== Protein content of human iPSC-derived cortical neurons (rows 1–539 of 2156) ==

Cortical neurons were differentiated from human induced pluripotent stem cells, and whole-cell lysates were analysed by label-free mass spectrometry. The cells come from two lines used in a study of translational control in neural development and Rett syndrome, and both lines are pooled here.

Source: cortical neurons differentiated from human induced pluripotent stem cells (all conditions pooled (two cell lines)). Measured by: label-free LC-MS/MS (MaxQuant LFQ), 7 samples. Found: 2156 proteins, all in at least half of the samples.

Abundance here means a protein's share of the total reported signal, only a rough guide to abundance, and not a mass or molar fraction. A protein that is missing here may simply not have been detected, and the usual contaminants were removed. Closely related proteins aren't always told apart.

• ACTB	67000 ppm
• TUBA1B	65000 ppm
• TUBB4B	41000 ppm
• H2AC6/H2AC25/H2AC4	22000 ppm
• H2BC21/H2BC3/H2BC17/…	21000 ppm
• H4C1	20000 ppm
• TUBB2B	16000 ppm
• TUBA1A/TUBA3E	14000 ppm
• DPYSL2	12000 ppm
• GAPDH	12000 ppm
• HSPA8	11000 ppm
• DPYSL3	11000 ppm
• HSP90AB1	11000 ppm
• CFL1	11000 ppm
• VIM	11000 ppm
• H3C1/H3-4	9800 ppm
• MAP1B	9100 ppm
• PPIA	8800 ppm
• YWHAZ	8300 ppm
• TUBB	7600 ppm
• ATP5F1B	7500 ppm
• UCHL1	7500 ppm
• EEF1A1/EEF1A1P5	7100 ppm
• CRMP1	7100 ppm
• TUBB3	7100 ppm
• CALM2	6500 ppm
• ATP5F1A	6300 ppm
• HNRNPA2B1	6000 ppm
• YWHAG	6000 ppm
• CKB	5700 ppm
• HSP90AA1	5400 ppm
• INA	5300 ppm
• CRABP1	5100 ppm
• HSPD1	5000 ppm
• HNRNPK	4800 ppm
• HNRNPA1/HNRNPA1L2	4800 ppm
• TPI1	4700 ppm
• HSPA5	4500 ppm
• TMSB10	4500 ppm
• ENO1	4300 ppm
• YWHAE	4300 ppm
• CLTC	4300 ppm
• STMN1	4200 ppm
• GDI1	4200 ppm
• TMSB4X	4100 ppm
• HSP90B1	4000 ppm
• NONO	4000 ppm
• YWHAQ	3900 ppm
• H2BC14/H2BC15/H2BC9/…	3800 ppm
• HNRNPD	3800 ppm
• PKM	3700 ppm
• DYNC1H1	3500 ppm
• PEBP1	3500 ppm
• UBA1	3300 ppm
• DPYSL5	3300 ppm
• FSCN1	3300 ppm
• MAP2	3200 ppm
• H2AC14/H2AC12/H2AJ/…	3200 ppm
• PRDX2	3100 ppm
• PDIA3	3100 ppm
• H1-2	3000 ppm
• EEF2	3000 ppm
• PGK1	2900 ppm
• VDAC1	2800 ppm
• MYH10	2700 ppm
• VGF	2700 ppm
• HNRNPU	2600 ppm
• HNRNPC	2600 ppm
• SRI	2500 ppm
• MDH2	2500 ppm
• FASN	2400 ppm
• NCL	2300 ppm
• SFPQ	2300 ppm
• HNRNPA3	2300 ppm
• SALL2	2200 ppm
• FABP7	2200 ppm
• PGAM1	2100 ppm
• VDAC2	2100 ppm
• RAN	2100 ppm
• LMNB1	2100 ppm
• MATR3	2000 ppm
• HNRNPH1	2000 ppm
• ENO2	2000 ppm
• BASP1	1900 ppm
• H3-3A	1900 ppm
• GAP43	1900 ppm
• HSPE1	1900 ppm
• CANX	1900 ppm
• IDH1	1900 ppm
• LDHB	1900 ppm
• MAPT	1800 ppm
• PSAP	1800 ppm
• CCT2	1800 ppm
• HNRNPM	1800 ppm
• ACTC1/ACTA1/ACTG2	1800 ppm
• HNRNPR	1800 ppm
• RTN4	1700 ppm
• VCP	1700 ppm
• ALDOA	1700 ppm
• PAFAH1B3	1700 ppm
• NCAM1	1700 ppm
• EIF4A1	1700 ppm
• GNB1	1700 ppm
• PRDX1	1700 ppm
• TKT	1600 ppm
• CCT6A	1600 ppm
• ATP1A3	1600 ppm
• PGD	1600 ppm
• MACROH2A1	1600 ppm
• DCX	1500 ppm
• PRKDC	1500 ppm
• TPM4	1400 ppm
• PFN1	1400 ppm
• GANAB	1400 ppm
• PPP2R1A	1300 ppm
• DHX9	1300 ppm
• HNRNPL	1300 ppm
• RBMX	1300 ppm
• CCT3	1300 ppm
• TCP1	1300 ppm
• PHB1	1300 ppm
• RPS8	1300 ppm
• DDX17	1300 ppm
• YWHAH	1200 ppm
• EEF1G	1200 ppm
• SLC25A6	1200 ppm
• CALR	1200 ppm
• SRSF3	1200 ppm
• CCT8	1200 ppm
• PRDX5	1200 ppm
• SET/SETSIP	1200 ppm
• SPTAN1	1200 ppm
• P4HB	1200 ppm
• RPSA	1200 ppm
• DDX39B	1200 ppm
• MDH1	1100 ppm
• XRCC5	1100 ppm
• H2AZ2/H2AZ1	1100 ppm
• MIF	1100 ppm
• MYH9	1100 ppm
• IDH2	1100 ppm
• CCT5	1100 ppm
• NES	1100 ppm
• CSE1L	1100 ppm
• CCT7	1100 ppm
• NPM1	1100 ppm
• HSPA4	1100 ppm
• YWHAB	1000 ppm
• XRCC6	1000 ppm
• H3C15	1000 ppm
• HYOU1	1000 ppm
• ACOT7	1000 ppm
• SFN	1000 ppm
• SRSF1	1000 ppm
• CCT4	980 ppm
• TRIM28	980 ppm
• GOT2	980 ppm
• LAMC1	980 ppm
• HMGB1/HMGB1P1	980 ppm
• H3-7	970 ppm
• CKAP4	970 ppm
• RPS3A	960 ppm
• HSPA9	960 ppm
• GSTP1	940 ppm
• RPS3	920 ppm
• TUBB2A	910 ppm
• STIP1	910 ppm
• RACK1	910 ppm
• DCLK1	910 ppm
• LAMB1	900 ppm
• SRSF7	900 ppm
• PRKAR2B	880 ppm
• TRIM71	880 ppm, detected in 6 of 7
• DPYSL4	860 ppm
• PGAP1	860 ppm
• DBN1	860 ppm
• RPL4	860 ppm
• NOVA1	850 ppm
• LMNB2	850 ppm
• PHB2	840 ppm
• PDIA6	830 ppm
• RPS27A	820 ppm
• HK1	820 ppm
• RPL6	800 ppm
• HNRNPA0	800 ppm
• MAPRE1	790 ppm
• NME2/NME2P1	790 ppm
• RPL7A	780 ppm
• KIF5C	780 ppm
• HNRNPDL	770 ppm
• WDR1	770 ppm
• ACTR1A	770 ppm
• SPTBN1	770 ppm
• GPI	760 ppm
• RUFY3	760 ppm
• PARK7	760 ppm
• HNRNPH3	760 ppm
• SSB	760 ppm
• HMGCS1	760 ppm
• CAND1	750 ppm
• PABPC1/PABPC3	730 ppm
• CAP1	730 ppm
• RPS7	730 ppm
• CORO1C	730 ppm
• COTL1	720 ppm
• DYNLL2/DYNLL1	720 ppm
• SERPINH1	710 ppm
• SOD1	710 ppm
• RAB7A	710 ppm
• TUFM	710 ppm
• RAB2A	700 ppm
• PGLS	700 ppm
• ANXA2/ANXA2P2	690 ppm
• ARF1	680 ppm
• PCBP1	680 ppm
• RPN1	680 ppm
• MACROH2A2	680 ppm
• ILF3	670 ppm
• HSPA1A	670 ppm
• PPP1CB	670 ppm
• PYGB	670 ppm
• ATP5F1C	670 ppm
• HINT1	670 ppm
• DDAH2	660 ppm
• JPT1	660 ppm
• FUBP1	660 ppm
• PPIB	650 ppm
• PCBP2	650 ppm
• FUS	650 ppm
• ST13/ST13P5/ST13P4	640 ppm
• MSN	640 ppm
• ATP5PD	640 ppm
• RPL7	640 ppm
• ACAT2	630 ppm
• HSPA6/HSPA7	630 ppm
• SCG2	630 ppm
• TAGLN3	630 ppm
• RPS2	630 ppm
• RAB1A	610 ppm
• DCTN2	610 ppm
• ILF2	610 ppm
• ATP6V1A	610 ppm
• CAPZB	610 ppm
• ARHGDIA	600 ppm
• PTMS	600 ppm
• ATP6V1B2	600 ppm
• SLC25A3	600 ppm
• STXBP1	600 ppm
• GLO1	590 ppm
• PLD3	590 ppm
• GDI2	590 ppm
• RPS4X	590 ppm
• PSIP1	560 ppm
• LAMA1	560 ppm
• CTSD	560 ppm
• PTGES3	560 ppm
• HNRNPAB	550 ppm
• PAFAH1B1	550 ppm
• ACLY	550 ppm
• TUBB4A	540 ppm
• TRA2B	540 ppm
• ACTN4	530 ppm
• RPLP2	530 ppm
• GNAI2	530 ppm
• TXN	530 ppm
• RPS16	530 ppm
• HP1BP3	530 ppm
• DDX5	530 ppm
• DSP	530 ppm, detected in 6 of 7
• PGRMC1	520 ppm
• PRDX6	520 ppm
• NPEPPS	520 ppm
• PSMC4	520 ppm
• UBE2N	510 ppm
• LRPPRC	510 ppm
• NAP1L4	510 ppm
• SYNCRIP	510 ppm
• AK1	510 ppm
• DSTN	510 ppm
• PHPT1	510 ppm
• EIF5A/EIF5AL1	510 ppm
• ELAVL2	510 ppm
• RPS12	510 ppm
• RTN1	510 ppm
• ANXA5	510 ppm
• RPLP1	500 ppm
• HSPH1	500 ppm
• ANP32A	500 ppm
• TBCB	490 ppm
• RPLP0	490 ppm
• ERP29	490 ppm
• NIPSNAP1	490 ppm
• TBCA	490 ppm
• HNRNPUL2	490 ppm
• RPL3	490 ppm
• RPS6	490 ppm
• DPY30	480 ppm
• ATP5PO	480 ppm
• RPL13	480 ppm
• CS	480 ppm
• GLUD1/GLUD2	470 ppm
• SEPTIN7	470 ppm
• RAB6A	470 ppm
• GLRX3	470 ppm
• RPS18	470 ppm
• VPS35	470 ppm
• KLC1	470 ppm
• STMN2	470 ppm
• NSF	470 ppm
• RPS11	460 ppm
• EEF1B2	460 ppm
• AHCY	460 ppm
• PPP2CA	460 ppm
• SCRN1	460 ppm
• KHSRP	460 ppm
• PDIA4	450 ppm
• RPS10	450 ppm
• MYL6	450 ppm
• CIRBP	450 ppm
• RPL15	450 ppm
• RPS13	450 ppm
• RPS9	440 ppm
• DYNLRB1/DYNLRB2	440 ppm
• RCN2	440 ppm
• PRKCSH	440 ppm
• ELAVL1	430 ppm
• PAFAH1B2	430 ppm
• HSP90AB2P	430 ppm
• VAT1	430 ppm
• NEFM	430 ppm
• TARDBP	430 ppm
• RPS5	420 ppm
• PPA1	420 ppm
• PRDX3	420 ppm
• FLNA	420 ppm
• SRSF2	410 ppm
• RUVBL1	410 ppm
• RPL9	410 ppm
• RPS25	410 ppm
• TUBB8	410 ppm
• ASAH1	410 ppm
• GNB2	400 ppm
• RTRAF	400 ppm
• GNAO1	400 ppm
• HDGFL3	400 ppm
• ALDH2	400 ppm
• RANBP1	400 ppm
• PAICS	400 ppm
• GARS1	400 ppm
• SEPTIN3	400 ppm
• VAT1L	390 ppm
• ABAT	390 ppm
• PTMA	390 ppm
• TALDO1	390 ppm
• RAB11B/RAB11A	390 ppm
• PSMD2	380 ppm
• DDX1	380 ppm
• DDX3X/DDX3Y	380 ppm
• RPS19	380 ppm
• APEX1	380 ppm
• FKBP4	380 ppm
• MARCKS	380 ppm
• ACO2	380 ppm
• GNS	370 ppm
• SNRPD3	370 ppm
• PSPC1	370 ppm
• PSMC5	370 ppm
• TPT1	370 ppm
• ACTR3	370 ppm
• CACYBP	370 ppm
• UQCRC1	370 ppm
• RPL12	370 ppm
• USP5	360 ppm
• MAP1LC3B/MAP1LC3B2	360 ppm
• PSMA6	360 ppm
• VDAC3	360 ppm
• IGF2BP1	360 ppm
• NACA	350 ppm
• H1-5	350 ppm
• RUVBL2	350 ppm
• KPNB1	350 ppm
• LASP1	350 ppm
• SYNJ1	350 ppm, detected in 6 of 7
• RAC1/RAC3/RAC2	350 ppm
• ATP1B1	350 ppm
• RPL27	350 ppm
• RPS20	350 ppm
• ARPC1A	350 ppm
• TMPO	340 ppm
• OXCT1	340 ppm
• PSMA1	340 ppm
• NAP1L1	340 ppm
• PSMD11	340 ppm
• ATP6V1E1	340 ppm
• SRSF6	340 ppm
• CBX3	340 ppm
• RPL11	330 ppm
• CSNK2A1/CSNK2A3	330 ppm
• AKR1B1	330 ppm
• SND1	330 ppm
• RPL24	330 ppm
• PARP1	330 ppm
• PSMA7	330 ppm
• RPL5	330 ppm
• PFN2	330 ppm
• OLA1	320 ppm
• ATAT1	320 ppm
• PSMD13	320 ppm
• ALYREF	320 ppm
• RPL14	320 ppm
• YBX1	320 ppm
• PSMC2	320 ppm
• AP2A2	320 ppm
• PTBP2	310 ppm
• SEPTIN11	310 ppm
• SEPTIN2	310 ppm
• TPM3	310 ppm
• MAP4	310 ppm
• SNRPB/SNRPN	310 ppm
• IPO5	300 ppm
• RPL27A	300 ppm
• RPL17	300 ppm
• IRGQ	300 ppm
• PRKAR2A	300 ppm
• HMGB3	300 ppm
• RPL10A	300 ppm
• CAMK2D	300 ppm
• ARL8A/ARL8B	300 ppm
• TOP2B	300 ppm
• PSMC3	300 ppm
• RALY	290 ppm
• PSMC6	290 ppm
• EEF1A2	290 ppm
• RPS15A	290 ppm
• SFXN1	290 ppm
• EIF4A3	290 ppm
• RPL13A	290 ppm
• RNH1	290 ppm
• U2AF2	290 ppm
• RPL22	290 ppm
• CPSF6	290 ppm
• SUMO2	290 ppm
• SYN1	290 ppm
• RPN2	290 ppm
• UGGT1	290 ppm
• HSD17B10	290 ppm
• MARCKSL1	290 ppm
• CUTA	280 ppm
• SF3B3	280 ppm
• OTUB1	280 ppm
• RPL30	280 ppm
• COX5A	280 ppm
• SOD2	280 ppm
• HSD17B4	280 ppm
• CLTA	280 ppm
• SNRNP200	280 ppm
• RPL18	280 ppm
• SNRPD1	270 ppm
• AP2B1	270 ppm
• DHX15	270 ppm
• FABP3	270 ppm
• RBP1	270 ppm
• RAB3A	270 ppm
• ERH	270 ppm
• VAMP2/VAMP3	270 ppm
• GNAS	260 ppm
• CALU	260 ppm
• CLIC1	260 ppm
• PHGDH	260 ppm
• CAPZA1	260 ppm
• APMAP	260 ppm
• EEF1D	260 ppm
• SARS1	260 ppm
• PAK2	250 ppm
• PA2G4	250 ppm
• MYO5A	250 ppm
• LMNA	250 ppm
• GRB2	250 ppm
• DCTN1	250 ppm
• DYNC1I2	250 ppm
• RPS26/RPS26P11	250 ppm
• FABP5	250 ppm
• PSMD1	250 ppm
• RPL21	250 ppm
• CRIP2	250 ppm
• FDPS	250 ppm
• RPL23A	250 ppm
• PRPF19	240 ppm
• TMSB15B/TMSB15A	240 ppm
• MYL12A/MYL12B	240 ppm
• TP53BP1	240 ppm
• PSMD3	240 ppm
• RPS14	240 ppm
• LAMP1	240 ppm
• DLD	240 ppm
• MTPN	240 ppm
• SEPTIN5	240 ppm
• CNDP2	240 ppm
• CDC42	240 ppm
• LDHA	240 ppm
• DLST	240 ppm
• ATP5MG	240 ppm
• CXADR	240 ppm
• GART	230 ppm
• ARPC4	230 ppm
• RTCB	230 ppm
• NUDT21	230 ppm
• GOT1	230 ppm
• FKBP1A	230 ppm
• SNRNP70	230 ppm
• NEDD8	230 ppm
• MAPRE3	230 ppm
• ATP2A2	230 ppm
• LRRC47	230 ppm
• CENPV	230 ppm
• FDFT1	230 ppm
• G3BP2	230 ppm
• CAPRIN1	230 ppm
• PFDN2	230 ppm
• RPL8	230 ppm
• DNM1	230 ppm
• STRAP	230 ppm
• RAB14	220 ppm
• ATP5PB	220 ppm
• PRPF8	220 ppm
• RPS17	220 ppm
• TTYH3	220 ppm
• ECH1	220 ppm
• IMMT	220 ppm
• HDGF	220 ppm
• UBE2V2	220 ppm
• SCARB2	220 ppm
• RHOA/RHOC	220 ppm
• SSRP1	220 ppm
• COPA	220 ppm
• AARS1	220 ppm
• MYEF2	220 ppm
• NUMA1	220 ppm
• SHMT2	220 ppm

Tubulins dominate the list, including the neuron-specific beta-III tubulin (TUBB3). Other abundant proteins typical of young, growing neurons include CRMP family proteins (DPYSL2, DPYSL3, CRMP1), MAP1B, alpha-internexin, UCHL1 and stathmin. Vimentin is still clearly detected, so some progenitor-like cells likely remain in the culture. The seven replicates come from only two cell lines, so they are repeat cultures rather than seven independent individuals.